Salmo salar Aminopeptidase (LOC106587691)

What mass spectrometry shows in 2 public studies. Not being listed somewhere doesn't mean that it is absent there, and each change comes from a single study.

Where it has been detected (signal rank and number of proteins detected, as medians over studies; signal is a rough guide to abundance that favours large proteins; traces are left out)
telencephalon — #150 of 9700 (1 study)
medulla oblongata — #190 of 9100 (1 study)
optic tectum — #200 of 9400 (1 study)
cerebellum — #210 of 9300 (1 study)
pituitary gland — #310 of 9400 (1 study)
skin mucus — #520 of 860 (1 study)